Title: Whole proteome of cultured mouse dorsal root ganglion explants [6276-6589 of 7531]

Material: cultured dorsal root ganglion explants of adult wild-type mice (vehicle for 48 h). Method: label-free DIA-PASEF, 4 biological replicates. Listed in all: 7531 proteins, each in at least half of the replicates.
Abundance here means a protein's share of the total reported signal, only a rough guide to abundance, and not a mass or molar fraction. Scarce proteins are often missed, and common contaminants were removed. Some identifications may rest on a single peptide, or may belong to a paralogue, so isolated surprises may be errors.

6276. Asap2 Arf-GAP with SH3 domain, ANK repeat and PH domain-containing protein 2 [Q7SIG6]  11 ppm
6277. Brd2 Bromodomain-containing protein 2 [Q7JJ13]  11 ppm
6278. Smad1 Mothers against decapentaplegic homolog 1 [P70340]  11 ppm
6279. Trim17 E3 ubiquitin-protein ligase TRIM17 [Q7TPM3]  11 ppm
6280. Ap5b1 AP-5 complex subunit beta-1 [Q3TAP4]  11 ppm
6281. Tmem38b Trimeric intracellular cation channel type B [Q9DAV9]  11 ppm
6282. Mapk8ip1 C-Jun-amino-terminal kinase-interacting protein 1 [Q9WVI9]  11 ppm
6283. Rundc3b RUN domain-containing protein 3B [Q6PDC0]  11 ppm
6284. Gria2 Glutamate receptor 2 [P23819]  11 ppm
6285. Noct Nocturnin [O35710]  11 ppm
6286. Hace1 E3 ubiquitin-protein ligase HACE1 [Q3U0D9]  11 ppm
6287. Ercc3 General transcription and DNA repair factor IIH helicase/translocase subunit XPB [P49135]  11 ppm
6288. Bfar Bifunctional apoptosis regulator [Q8R079]  11 ppm
6289. Fam219a Protein FAM219A [Q9D772]  11 ppm
6290. Trip4 Activating signal cointegrator 1 [Q9QXN3]  11 ppm
6291. Tubgcp6 Gamma-tubulin complex component 6 [G5E8P0]  11 ppm
6292. Sema3f Semaphorin-3F [O88632]  11 ppm
6293. Dbndd2 Dysbindin domain-containing protein 2 [Q9CRD4]  11 ppm
6294. Wdr74 WD repeat-containing protein 74 [Q8VCG3]  11 ppm
6295. Nle1 Notchless protein homolog 1 [Q8VEJ4]  11 ppm
6296. L3hypdh Trans-L-3-hydroxyproline dehydratase [Q9CXA2]  11 ppm
6297. Steep1 STING ER exit protein [Q8VDP2]  11 ppm
6298. Larp6 La-related protein 6 [Q8BN59]  11 ppm
6299. Rnf157 E3 ubiquitin ligase Rnf157 [Q3TEL6]  11 ppm
6300. Nemp1 Nuclear envelope integral membrane protein 1 [Q6ZQE4]  11 ppm
6301. Marveld1 MARVEL domain-containing protein 1 [Q7TQJ1]  11 ppm
6302. Rnaseh2a Ribonuclease H2 subunit A [Q9CWY8]  11 ppm
6303. Trmt10a tRNA methyltransferase 10 homolog A [Q8C1Z8]  11 ppm
6304. Btbd11  11 ppm
6305. Hecw2 E3 ubiquitin-protein ligase HECW2 [Q6I6G8]  11 ppm
6306. Nlgn1 Neuroligin-1 [Q99K10]  11 ppm
6307. Znf330 Zinc finger protein 330 [Q922H9]  11 ppm
6308. Nopchap1 NOP protein chaperone 1 [Q9CX66]  11 ppm
6309. Mepce 7SK snRNA methylphosphate capping enzyme [Q8K3A9]  11 ppm
6310. Yeats2 YEATS domain-containing protein 2 [Q3TUF7]  11 ppm
6311. Cnn1 Calponin-1 [Q08091]  11 ppm
6312. Dennd6b Protein DENND6B [Q9D9V7]  11 ppm
6313. Mtus1 Microtubule-associated tumor suppressor 1 homolog [Q5HZI1]  11 ppm
6314. Rab11fip2 Rab11 family-interacting protein 2 [G3XA57]  11 ppm
6315. Tuba3a Tubulin alpha-3 chain [P05214]  11 ppm
6316. Crnkl1 Crooked neck-like protein 1 [P63154]  11 ppm
6317. Ltv1 Protein LTV1 homolog [Q6NSQ7]  11 ppm
6318. Galnt7 N-acetylgalactosaminyltransferase 7 [Q80VA0]  11 ppm
6319. Ctss Cathepsin S [O70370]  11 ppm
6320. Kat7 Histone acetyltransferase KAT7 [Q5SVQ0]  11 ppm
6321. Mtrf1 Peptide chain release factor 1, mitochondrial [Q8K126]  11 ppm
6322. Rbpj Recombining binding protein suppressor of hairless [P31266]  11 ppm
6323. Smim12 Small integral membrane protein 12 [Q78RX3]  11 ppm
6324. Mgat5 Alpha-1,6-mannosylglycoprotein 6-beta-N-acetylglucosaminyltransferase A [Q8R4G6]  11 ppm
6325. Smg5 Nonsense-mediated mRNA decay factor SMG5 [Q6ZPY2]  11 ppm
6326. Prg2 Bone marrow proteoglycan [Q61878]  11 ppm
6327. Hopx Homeodomain-only protein [Q8R1H0]  11 ppm
6328. Sec22a Vesicle-trafficking protein SEC22a [Q8BH47]  11 ppm
6329. Zfand2b AN1-type zinc finger protein 2B [Q91X58]  11 ppm
6330. Mppe1 Metallophosphoesterase 1 [Q80XL7]  11 ppm
6331. Rab3b Ras-related protein Rab-3B [Q9CZT8]  11 ppm
6332. Slc43a2 Large neutral amino acids transporter small subunit 4 [Q8CGA3]  11 ppm
6333. Itpkc Inositol-trisphosphate 3-kinase C [Q7TS72]  11 ppm
6334. Chn2 Beta-chimaerin [Q80XD1]  11 ppm
6335. Efr3a Protein EFR3 homolog A [Q8BG67]  11 ppm
6336. Wdr4 tRNA (guanine-N(7)-)-methyltransferase non-catalytic subunit WDR4 [Q9EP82]  11 ppm
6337. Shpk Sedoheptulokinase [Q9D5J6]  11 ppm
6338. Mettl21A Protein N-lysine methyltransferase METTL21A [Q9CQL0]  11 ppm
6339. Brat1 Integrator complex assembly factor BRAT1 [Q8C3R1]  11 ppm
6340. Utp6 U3 small nucleolar RNA-associated protein 6 homolog [Q8VCY6]  11 ppm
6341. Nop9 Nucleolar protein 9 [Q8BMC4]  11 ppm
6342. Aven Cell death regulator Aven [Q9D9K3]  11 ppm
6343. Rlim E3 ubiquitin-protein ligase RLIM [Q9WTV7]  11 ppm
6344. Eya3 Protein phosphatase EYA3 [P97480]  11 ppm
6345. Oprm1 Mu-type opioid receptor [P42866]  11 ppm
6346. Usp48 Ubiquitin carboxyl-terminal hydrolase 48 [Q3V0C5]  11 ppm
6347. Gsdme Gasdermin-E [Q9Z2D3]  11 ppm
6348. Ubtd2 Ubiquitin domain-containing protein 2 [Q6PGH0]  11 ppm
6349. Sox2 Transcription factor SOX-2 [P48432]  11 ppm
6350. Amot Angiomotin [Q8VHG2]  11 ppm
6351. Gpld1 Phosphatidylinositol-glycan-specific phospholipase D [O70362]  11 ppm
6352. Ddr1 Epithelial discoidin domain-containing receptor 1 [Q03146]  11 ppm
6353. Tmbim1 Protein lifeguard 3 [Q8BJZ3]  11 ppm
6354. Mis18bp1 Mis18-binding protein 1 [Q80WQ8]  11 ppm
6355. Znf281 Zinc finger protein 281 [Q99LI5]  11 ppm
6356. Coa6 Cytochrome c oxidase assembly factor 6 homolog [Q8BGD8]  11 ppm
6357. Ints9 Integrator complex subunit 9 [Q8K114]  11 ppm
6358. Itgam Integrin alpha-M [P05555]  11 ppm
6359. Dmac2 Distal membrane-arm assembly complex protein 2 [Q9D7K5]  11 ppm
6360. Exosc1 Exosome complex component CSL4 [Q9DAA6]  11 ppm
6361. Lyst Lysosomal-trafficking regulator [P97412]  11 ppm
6362. Fbll1 RNA 2'-O-methyltransferase FBLL1 [Q80WS3]  11 ppm
6363. Leprotl1 Leptin receptor overlapping transcript-like 1 [Q9CQ74]  11 ppm
6364. Nav3 Neuron navigator 3 [Q80TN7]  11 ppm
6365. Pak4 Serine/threonine-protein kinase PAK 4 [Q8BTW9]  11 ppm
6366. Map4k3 Mitogen-activated protein kinase kinase kinase kinase 3 [Q99JP0]  11 ppm
6367. Palm3 Paralemmin-3 [A2TJV2]  11 ppm
6368. Camkk1 Calcium/calmodulin-dependent protein kinase kinase 1 [Q8VBY2]  11 ppm
6369. Cox7a1 Cytochrome c oxidase subunit 7A1, mitochondrial [P56392]  11 ppm
6370. Ap5z1 AP-5 complex subunit zeta-1 [Q3U829]  11 ppm
6371. Cap2 Adenylyl cyclase-associated protein 2 [Q9CYT6]  11 ppm
6372. Pogz Pogo transposable element with ZNF domain [Q8BZH4]  11 ppm
6373. Fam83h Protein FAM83H [Q148V8]  11 ppm
6374. Wdr46 WD repeat-containing protein 46 [Q9Z0H1]  11 ppm
6375. Max Protein max [P28574]  11 ppm
6376. Pex12 Peroxisome assembly protein 12 [Q8VC48]  11 ppm
6377. Xrcc4 DNA repair protein XRCC4 [Q924T3]  11 ppm
6378. Ptgs2 Prostaglandin G/H synthase 2 [Q05769]  11 ppm
6379. Mrpl57 Large ribosomal subunit protein mL63 [Q9CQF8]  11 ppm
6380. Pex6 Peroxisomal ATPase PEX6 [Q99LC9]  11 ppm
6381. Crtc3 CREB-regulated transcription coactivator 3 [Q91X84]  11 ppm
6382. Ttc23l Tetratricopeptide repeat protein 23-like [A6H6E9]  11 ppm
6383. Mul1 Mitochondrial ubiquitin ligase activator of NFKB 1 [Q8VCM5]  11 ppm
6384. Cdnf Cerebral dopamine neurotrophic factor [Q8CC36]  11 ppm
6385. Sdk1 Protein sidekick-1 [Q3UH53]  11 ppm
6386. Spg11 Spatacsin [Q3UHA3]  11 ppm
6387. Aph1b Gamma-secretase subunit APH-1B [Q8C7N7]  11 ppm
6388. Nos3 Nitric oxide synthase 3 [P70313]  11 ppm
6389. Mrpl54 Large ribosomal subunit protein mL54 [Q9CPW3]  11 ppm
6390. Calhm5 Calcium homeostasis modulator protein 5 [Q8R100]  11 ppm
6391. Tmem94 Transmembrane protein 94 [Q7TSH8]  11 ppm
6392. Traf3 TNF receptor-associated factor 3 [Q60803]  11 ppm
6393. Ints12 Integrator complex subunit 12 [Q9D168]  11 ppm
6394. Iqsec3 IQ motif and SEC7 domain-containing protein 3 [Q3TES0]  11 ppm
6395. Lrig2 Leucine-rich repeats and immunoglobulin-like domains protein 2 [Q52KR2]  11 ppm
6396. Gtf2h4 General transcription factor IIH subunit 4 [O70422]  11 ppm
6397. Commd5 COMM domain-containing protein 5 [Q8R395]  11 ppm
6398. Ap4b1 AP-4 complex subunit beta-1 [Q9WV76]  11 ppm
6399. Gtf2e2 General transcription factor IIE subunit 2 [Q9D902]  10 ppm
6400. Fam241a Uncharacterized protein FAM241A [Q9CZL2]  10 ppm
6401. Homer1 Homer protein homolog 1 [Q9Z2Y3]  10 ppm
6402. Macrod2 ADP-ribose glycohydrolase MACROD2 [Q3UYG8]  10 ppm
6403. Gabbr2 Gamma-aminobutyric acid type B receptor subunit 2 [Q80T41]  10 ppm
6404. A3galt2 Alpha-1,3-galactosyltransferase 2 [Q3V1N9]  10 ppm
6405. Egf Pro-epidermal growth factor [P01132]  10 ppm
6406. Nmnat1 Nicotinamide/nicotinic acid mononucleotide adenylyltransferase 1 [Q9EPA7]  10 ppm
6407. Ube2a Ubiquitin-conjugating enzyme E2 A [Q9Z255]  10 ppm
6408. Igsf11 Immunoglobulin superfamily member 11 [P0C673]  10 ppm
6409. Mterf4 Transcription termination factor 4, mitochondrial [Q8BVN4]  10 ppm
6410. Tnip1 TNFAIP3-interacting protein 1 [Q9WUU8]  10 ppm
6411. Sh3tc2 SH3 domain and tetratricopeptide repeat-containing protein 2 [Q80VA5]  10 ppm
6412. Nrxn2  10 ppm
6413. Tmcc1 Transmembrane and coiled-coil domains protein 1 [Q69ZZ6]  10 ppm
6414. Rbm45 RNA-binding protein 45 [Q8BHN5]  10 ppm
6415. Hs6st1 Heparan-sulfate 6-O-sulfotransferase 1 [Q9QYK5]  10 ppm
6416. Adipor1 Adiponectin receptor protein 1 [Q91VH1]  10 ppm
6417. Slc4a7 Sodium bicarbonate cotransporter 3 [Q8BTY2]  10 ppm
6418. Pclo Protein piccolo [Q9QYX7]  10 ppm
6419. B9d1 B9 domain-containing protein 1 [Q9R1S0]  10 ppm
6420. Tnfaip8 Tumor necrosis factor alpha-induced protein 8 [Q921Z5]  10 ppm
6421. Wdtc1 WD and tetratricopeptide repeats protein 1 [Q80ZK9]  10 ppm
6422. Rit1 GTP-binding protein Rit1 [P70426]  10 ppm
6423. Plekhm3 Pleckstrin homology domain-containing family M member 3 [Q8BM47]  10 ppm
6424. Clvs1 Clavesin-1 [Q9D4C9]  10 ppm
6425. Rrp7a Ribosomal RNA-processing protein 7 homolog A [Q9D1C9]  10 ppm
6426. Thada tRNA (32-2'-O)-methyltransferase regulator THADA [A8C756]  10 ppm
6427. Wdr70 WD repeat-containing protein 70 [Q3TWF6]  10 ppm
6428. Rhof Rho-related GTP-binding protein RhoF [Q8BYP3]  10 ppm
6429. Tox4 TOX high mobility group box family member 4 [Q8BU11]  10 ppm
6430. Cyb5r2 NADH-cytochrome b5 reductase 2 [Q3KNK3]  10 ppm
6431. Wdr59 GATOR2 complex protein WDR59 [Q8C0M0]  10 ppm
6432. Gas6 Growth arrest-specific protein 6 [Q61592]  10 ppm
6433. Mtif3 Translation initiation factor IF-3, mitochondrial [Q9CZD5]  10 ppm
6434. Slc1a2 Excitatory amino acid transporter 2 [P43006]  10 ppm
6435. Carmil3 Capping protein, Arp2/3 and myosin-I linker protein 3 [Q3UFQ8]  10 ppm
6436. IntS13 Integrator complex subunit 13 [Q8QZV7]  10 ppm
6437. Tnk2 Activated CDC42 kinase 1 [O54967]  10 ppm
6438. Zhx2 Zinc fingers and homeoboxes protein 2 [Q8C0C0]  10 ppm
6439. Krit1 Krev interaction trapped protein 1 [Q6S5J6]  10 ppm
6440. Tmem120b Transmembrane protein 120B [Q3TA38]  10 ppm
6441. Mtatp8 ATP synthase F(0) complex subunit 8 [P03930]  10 ppm
6442. Commd6 COMM domain-containing protein 6 [Q3V4B5]  10 ppm
6443. Ngdn Neuroguidin [Q9DB96]  10 ppm
6444. Zbtb20 Zinc finger and BTB domain-containing protein 20 [Q8K0L9]  10 ppm
6445. Dennd1a DENN domain-containing protein 1A [Q8K382]  10 ppm
6446. Arl4c ADP-ribosylation factor-like protein 4C [P61208]  10 ppm
6447. Prmt8 Protein arginine N-methyltransferase 8 [Q6PAK3]  10 ppm
6448. Pop4 Ribonuclease P protein subunit p29 [Q9CR08]  10 ppm
6449. Stac2 SH3 and cysteine-rich domain-containing protein 2 [Q8R1B0]  10 ppm
6450. Laptm4a Lysosomal-associated transmembrane protein 4A [Q60961]  10 ppm
6451. R3hdm2 R3H domain-containing protein 2 [Q80TM6]  10 ppm
6452. Idua Alpha-L-iduronidase [P48441]  10 ppm
6453. Mt1 Metallothionein-1 [P02802]  10 ppm
6454. Irf2bp1 Interferon regulatory factor 2-binding protein 1 [Q8R3Y8]  10 ppm
6455. Atn1 Atrophin-1 [O35126]  10 ppm
6456. Dph6 Diphthine--ammonia ligase [Q9CQ28]  10 ppm
6457. Ttbk2 Tau-tubulin kinase 2 [Q3UVR3]  10 ppm
6458. Bak1 Bcl-2 homologous antagonist/killer [O08734]  10 ppm
6459. Mical2 [F-actin]-monooxygenase MICAL2 [Q8BML1]  10 ppm
6460. Upf2 Regulator of nonsense transcripts 2 [A2AT37]  10 ppm
6461. Cwf19l1 CWF19-like protein 1 [Q8CI33]  10 ppm
6462. Traf6 TNF receptor-associated factor 6 [P70196]  10 ppm
6463. Ston2 Stonin-2 [Q8BZ60]  10 ppm
6464. Nts Neurotensin/neuromedin N [Q9D3P9]  10 ppm
6465. Gstt2 Glutathione S-transferase theta-2 [Q61133]  10 ppm
6466. Grid2 Glutamate receptor ionotropic, delta-2 [Q61625]  10 ppm
6467. Itfg2 KICSTOR complex protein ITFG2 [Q91WI7]  10 ppm
6468. Gnl2 Nucleolar GTP-binding protein 2 [Q99LH1]  10 ppm
6469. Lrrc49 Leucine-rich repeat-containing protein 49 [Q91YK0]  10 ppm
6470. Lrp4 Low-density lipoprotein receptor-related protein 4 [Q8VI56]  10 ppm
6471. Khdrbs2 KH domain-containing, RNA-binding, signal transduction-associated protein 2 [Q9WU01]  10 ppm
6472. Pgghg Protein-glucosylgalactosylhydroxylysine glucosidase [Q8BP56]  10 ppm
6473. Acot6 Acyl-coenzyme A thioesterase 6 [Q32Q92]  10 ppm
6474. Alkal2 ALK and LTK ligand 2 [Q80UG6]  10 ppm
6475. Arid2 AT-rich interactive domain-containing protein 2 [E9Q7E2]  10 ppm
6476. Slc35a2 UDP-galactose translocator [Q9R0M8]  10 ppm
6477. Tnr Tenascin-R [Q8BYI9]  10 ppm
6478. Kctd6 BTB/POZ domain-containing protein KCTD6 [Q8BNL5]  10 ppm
6479. Sybu Syntabulin [Q8BHS8]  10 ppm
6480. Cop1 E3 ubiquitin-protein ligase COP1 [Q9R1A8]  10 ppm
6481. Thbs2 Thrombospondin-2 [Q03350]  10 ppm
6482. Tmem222 Transmembrane protein 222 [Q8BVA2]  10 ppm
6483. Hgfac Hepatocyte growth factor activator serine protease [Q9R098]  10 ppm
6484. Coro6 Coronin-6 [Q920M5]  10 ppm
6485. Pex10 Peroxisome biogenesis factor 10 [B1AUE5]  10 ppm
6486. Prrx1 Paired mesoderm homeobox protein 1 [P63013]  10 ppm
6487. Cdr2 Cerebellar degeneration-related protein 2 [P97817]  10 ppm
6488. Mknk1 MAP kinase-interacting serine/threonine-protein kinase 1 [O08605]  10 ppm
6489. Med30 Mediator of RNA polymerase II transcription subunit 30 [Q9CQI9]  10 ppm
6490. Chst11 Carbohydrate sulfotransferase 11 [Q9JME2]  10 ppm
6491. Slc25a44 Solute carrier family 25 member 44 [Q8BGF9]  10 ppm
6492. Epb41l5 Band 4.1-like protein 5 [Q8BGS1]  10 ppm
6493. Mitd1 MIT domain-containing protein 1 [Q8VDV8]  10 ppm
6494. Gpalpp1 GPALPP motifs-containing protein 1 [Q69ZC8]  10 ppm
6495. Rgs20 Regulator of G-protein signaling 20 [Q9QZB1]  10 ppm
6496. Brk1 Protein BRICK1 [Q91VR8]  10 ppm
6497. Arhgef25 Rho guanine nucleotide exchange factor 25 [Q9CWR0]  10 ppm
6498. Metap1d Methionine aminopeptidase 1D, mitochondrial [Q9CPW9]  10 ppm
6499. Lrrc20 Leucine-rich repeat-containing protein 20 [Q8CI70]  10 ppm
6500. Rfc5 Replication factor C subunit 5 [Q9D0F6]  10 ppm
6501. Ube2j2 Ubiquitin-conjugating enzyme E2 J2 [Q6P073]  10 ppm
6502. Ccdc88a Girdin [Q5SNZ0]  10 ppm
6503. Smarcd3 SWI/SNF-related matrix-associated actin-dependent regulator of chromatin subfamily D member 3 [Q6P9Z1]  10 ppm
6504. Plcxd3 PI-PLC X domain-containing protein 3 [Q8BLJ3]  10 ppm
6505. Ciao3 Cytosolic iron-sulfur assembly component 3 [Q7TMW6]  10 ppm
6506. Prkrip1 PRKR-interacting protein 1 [Q9CWV6]  10 ppm
6507. Hif1an Hypoxia-inducible factor 1-alpha inhibitor [Q8BLR9]  10 ppm
6508. Sephs2 Selenide, water dikinase 2 [P97364]  10 ppm
6509. Ccdc137 Coiled-coil domain-containing protein 137 [Q8R0K4]  10 ppm
6510. Zdhhc7 Palmitoyltransferase ZDHHC7 [Q91WU6]  10 ppm
6511. Timm10b Mitochondrial import inner membrane translocase subunit Tim10 B [Q9WV96]  10 ppm
6512. Dcp2 m7GpppN-mRNA hydrolase [Q9CYC6]  10 ppm
6513. Znf346 Zinc finger protein 346 [Q9R0B7]  10 ppm
6514. Osbpl5 Oxysterol-binding protein-related protein 5 [Q9ER64]  9.9 ppm
6515. Uqcr11 Cytochrome b-c1 complex subunit 10 [Q9CPX8]  9.9 ppm
6516. Insc Protein inscuteable homolog [Q3HNM7]  9.9 ppm
6517. Jpt2 Jupiter microtubule associated homolog 2 [Q6PGH2]  9.9 ppm
6518. Sgf29 SAGA-associated factor 29 [Q9DA08]  9.9 ppm
6519. Pik3ip1 Phosphoinositide-3-kinase-interacting protein 1 [Q7TMJ8]  9.9 ppm
6520. Slc25a42 Mitochondrial coenzyme A transporter SLC25A42 [Q8R0Y8]  9.9 ppm
6521. Traf7 E3 ubiquitin-protein ligase TRAF7 [Q922B6]  9.9 ppm
6522. Pigo GPI ethanolamine phosphate transferase 3, catalytic subunit [Q9JJI6]  9.9 ppm
6523. Ddx28 Probable ATP-dependent RNA helicase DDX28 [Q9CWT6]  9.9 ppm
6524. Nprl3 GATOR1 complex protein NPRL3 [Q8VIJ8]  9.9 ppm
6525. Qtrt1 Queuine tRNA-ribosyltransferase catalytic subunit 1 [Q9JMA2]  9.9 ppm
6526. Tmem59 Transmembrane protein 59 [Q9QY73]  9.9 ppm
6527. Cdk18 Cyclin-dependent kinase 18 [Q04899]  9.9 ppm
6528. Vhl von Hippel-Lindau disease tumor suppressor [P40338]  9.9 ppm
6529. Slc11a2 Natural resistance-associated macrophage protein 2 [P49282]  9.9 ppm
6530. Polr2l DNA-directed RNA polymerases I, II, and III subunit RPABC5 [P62876]  9.9 ppm
6531. Cacna1c Voltage-dependent L-type calcium channel subunit alpha-1C [Q01815]  9.9 ppm
6532. Apbb2 Amyloid beta precursor protein binding family B member 2 [Q9DBR4]  9.9 ppm
6533. Ddx52 Probable ATP-dependent RNA helicase DDX52 [Q8K301]  9.9 ppm
6534. Odc1 Ornithine decarboxylase [P00860]  9.9 ppm
6535. Mon1a Vacuolar fusion protein MON1 homolog A [Q6PDG8]  9.9 ppm
6536. Kdm5b Lysine-specific demethylase 5B [Q80Y84]  9.9 ppm
6537. Calcb Calcitonin gene-related peptide 2 [Q99MP3]  9.9 ppm
6538. Grpel2 GrpE protein homolog 2, mitochondrial [O88396]  9.8 ppm
6539. Nkiras1 NF-kappa-B inhibitor-interacting Ras-like protein 1 [Q8CEC5]  9.8 ppm
6540. Slc35g2 Solute carrier family 35 member G2 [D3YVE8]  9.8 ppm
6541. Nbea Neurobeachin [Q9EPN1]  9.8 ppm
6542. Ring1 E3 ubiquitin-protein ligase RING1 [O35730]  9.8 ppm
6543. Itgb5 Integrin beta-5 [O70309]  9.8 ppm
6544. Smcr8 Guanine nucleotide exchange protein SMCR8 [Q3UMB5]  9.8 ppm
6545. Gpc3 Glypican-3 [Q8CFZ4]  9.8 ppm
6546. Clstn2 Calsyntenin-2 [Q9ER65]  9.8 ppm
6547. Pafah2 Platelet-activating factor acetylhydrolase 2, cytoplasmic [Q8VDG7]  9.8 ppm
6548. Nmd3 60S ribosomal export protein NMD3 [Q99L48]  9.8 ppm
6549. Aatf Protein AATF [Q9JKX4]  9.8 ppm
6550. Coprs Coordinator of PRMT5 and differentiation stimulator [Q9CQ13]  9.8 ppm
6551. Mpv17 Mitochondrial inner membrane protein Mpv17 [P19258]  9.8 ppm
6552. Sesn2 Sestrin-2 [P58043]  9.8 ppm
6553. Polr1a DNA-directed RNA polymerase I subunit RPA1 [O35134]  9.8 ppm
6554. Terf2ip Telomeric repeat-binding factor 2-interacting protein 1 [Q91VL8]  9.7 ppm
6555. Fcgr2 Low affinity immunoglobulin gamma Fc region receptor II [P08101]  9.7 ppm
6556. Stxbp2 Syntaxin-binding protein 2 [Q64324]  9.7 ppm
6557. Slc20a1 Sodium-dependent phosphate transporter 1 [Q61609]  9.7 ppm
6558. Nadk NAD kinase [P58058]  9.7 ppm
6559. Cenpa Histone H3-like centromeric protein A [O35216]  9.7 ppm
6560. Usp30 Ubiquitin carboxyl-terminal hydrolase 30 [Q3UN04]  9.7 ppm
6561. Gpn1 GPN-loop GTPase 1 [Q8VCE2]  9.7 ppm
6562. Sft2d3 Vesicle transport protein SFT2C [Q9CSV6]  9.7 ppm
6563. Pomt1 Protein O-mannosyl-transferase 1 [Q8R2R1]  9.7 ppm
6564. Gpr180 Integral membrane protein GPR180 [Q8BPS4]  9.7 ppm
6565. Pwp1 Periodic tryptophan protein 1 homolog [Q99LL5]  9.7 ppm
6566. Dhx32 Putative pre-mRNA-splicing factor ATP-dependent RNA helicase DHX32 [Q8BZS9]  9.7 ppm
6567. Kcnc3 Voltage-gated potassium channel KCNC3 [Q63959]  9.7 ppm
6568. Lsp1 Lymphocyte-specific protein 1 [P19973]  9.6 ppm
6569. Ifih1 Interferon-induced helicase C domain-containing protein 1 [Q8R5F7]  9.6 ppm
6570. Ak6 Adenylate kinase isoenzyme 6 [Q8VCP8]  9.6 ppm
6571. Fig4 Polyphosphoinositide phosphatase [Q91WF7]  9.6 ppm
6572. Clec16a Protein CLEC16A [Q80U30]  9.6 ppm
6573. Oard1 ADP-ribose glycohydrolase OARD1 [Q8R5F3]  9.6 ppm
6574. Pbld2 Phenazine biosynthesis-like domain-containing protein 2 [Q9CXN7]  9.6 ppm
6575. Haghl Hydroxyacylglutathione hydrolase-like protein [Q9DB32]  9.6 ppm
6576. Ccm2 Cerebral cavernous malformations protein 2 homolog [Q8K2Y9]  9.6 ppm
6577. Xylt2 Xylosyltransferase 2 [Q9EPL0]  9.6 ppm
6578. Stk19  9.6 ppm
6579. Mib2 E3 ubiquitin-protein ligase MIB2 [Q8R516]  9.6 ppm
6580. Dvl2 Segment polarity protein dishevelled homolog DVL-2 [Q60838]  9.6 ppm
6581. Dnaaf10 Dynein axonemal assembly factor 10 [Q8BGF3]  9.6 ppm
6582. Ptprt Receptor-type tyrosine-protein phosphatase T [Q99M80]  9.6 ppm
6583. Pias1 E3 SUMO-protein ligase PIAS1 [O88907]  9.6 ppm
6584. Csgalnact1 Chondroitin sulfate N-acetylgalactosaminyltransferase 1 [Q8BJQ9]  9.6 ppm
6585. Dram2 DNA damage-regulated autophagy modulator protein 2 [Q9CR48]  9.5 ppm
6586. Ctc1 CST complex subunit CTC1 [Q5SUQ9]  9.5 ppm
6587. Snx32 Sorting nexin-32 [Q80ZJ7]  9.5 ppm
6588. Tsen34 tRNA-splicing endonuclease subunit Sen34 [Q8BMZ5]  9.5 ppm
6589. Ccp110 Centriolar coiled-coil protein of 110 kDa [Q7TSH4]  9.5 ppm